**ddlA (D-alanine--D-alanine ligase A) in Escherichia coli**

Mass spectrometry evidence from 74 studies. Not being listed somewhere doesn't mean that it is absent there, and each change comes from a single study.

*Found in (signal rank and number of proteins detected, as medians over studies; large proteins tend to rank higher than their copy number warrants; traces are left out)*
* cultured cells (Escherichia coli with Eggerthella lenta) [rank 140 of 1300 (1 study)]
* cultured cells (Escherichia coli with Escherichia virus T7) [rank 440 of 2700 (1 study)]
* cultured cells [rank 480 of 1600 (64 studies, middle half 360 to 660)]
* biofilm [rank 790 of 2100 (2 studies, 720 to 860)]
* adhered cells [rank 560 of 1000 (1 study)]
* cultured cells (Escherichia coli with Escherichia phage hildybeyeler) [rank 860 of 2400 (1 study)]
* cultured cells (Escherichia coli with Piromyces finnis) [rank 800 of 1600 (1 study)]
* biofilm (Proteus mirabilis with Escherichia coli) [rank 2400 of 5300 (1 study)]
* biofilm (Proteus mirabilis with Escherichia coli with Enterococcus faecalis) [rank 2800 of 5700 (1 study)]
* SNU-C5 cells (Homo sapiens with Escherichia coli) [rank 4600 of 9100 (1 study)]

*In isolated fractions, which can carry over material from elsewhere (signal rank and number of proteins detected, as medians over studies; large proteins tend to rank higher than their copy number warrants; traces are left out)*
* cultured cells, soluble fraction [rank 440 of 2100 (1 study)]
* cultured cells, 20S particles [rank 340 of 1100 (1 study)]
* cultured cells, insoluble fraction [rank 610 of 2000 (2 studies, 560 to 660)]

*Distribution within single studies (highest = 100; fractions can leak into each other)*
* fractions of cultured cells: Tris-soluble fraction 100

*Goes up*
* norvaline added vs no addition, editing-deficient IleRS [Escherichia coli K-12 cells]: 1.5× (n=4)
* glucose plus casamino acids vs glucose only, wild type [Escherichia coli BW25113 cells grown in M9 minimal medium]: 3.8× (n=3)
* glucose plus casamino acids vs glucose only, argR deletion [Escherichia coli BW25113 cells grown in M9 minimal medium]: 3× (n=3)
* glucose plus casamino acids vs glucose only, strain LY177 [Escherichia coli cells grown in M9 minimal medium]: 4.8× (n=3)
* Resc4 expression vs natural metC expression [soluble fraction of E. coli delta metC cells grown in minimal medium to stationary phase]: 2.5× (n=3)
* EPEC-1 infection (2 h) vs uninfected [human SNU-C5 colorectal cancer cells]: 21× (n=2)
* EPEC-2 infection (2 h) vs uninfected [human SNU-C5 colorectal cancer cells]: 14× (n=2)
* EPEC-1 TirAA infection (2 h) vs uninfected [human SNU-C5 colorectal cancer cells]: 23× (n=2)

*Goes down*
* editing-deficient IleRS vs wild-type IleRS, both with clpB deletion and norvaline added [Escherichia coli K-12 cells]: 1.6× (n=4)
* periplasmic hGH production (DsbA signal peptide) vs empty vector [Escherichia coli W3110 Δrha cells carrying a rhamnose-inducible expression vector, grown in LB]: 2.5× (n=3)
* periplasmic hGH production (Hbp signal peptide) vs empty vector [Escherichia coli W3110 Δrha cells carrying a rhamnose-inducible expression vector, grown in LB]: 2.3× (n=3)
* periplasmic hGH production (OmpA signal peptide) vs empty vector [Escherichia coli W3110 Δrha cells carrying a rhamnose-inducible expression vector, grown in LB]: 1.6× (n=3)
* periplasmic hGH production (PhoA signal peptide) vs empty vector [Escherichia coli W3110 Δrha cells carrying a rhamnose-inducible expression vector, grown in LB]: 2.2× (n=3)
* hfq deletion vs wild type [Escherichia coli K-12 MG1655 cells grown in Gutnick minimal medium and nitrogen-starved for 24 h]: 1.4× (n=3)
* evolved K4Me1 vs K4e parental strain, during mevalonate production [engineered formatotrophic Escherichia coli K4 strains carrying the mevalonate pathway plasmid]: 1.6× (n=4)
* evolved K4Me1 vs K4e parental strain [engineered formatotrophic Escherichia coli K4 strains]: 1.5× (n=3)

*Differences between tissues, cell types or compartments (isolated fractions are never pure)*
* Tris/Triton X-100-soluble fraction vs Tris-soluble fraction [Escherichia coli K-12 MG1655 cells grown in LB to early stationary phase]: quantified only in Tris-soluble (n=3)
* outer membrane vesicles vs parent whole bacteria [Escherichia coli cultured cells]: 3.4× lower (n=3)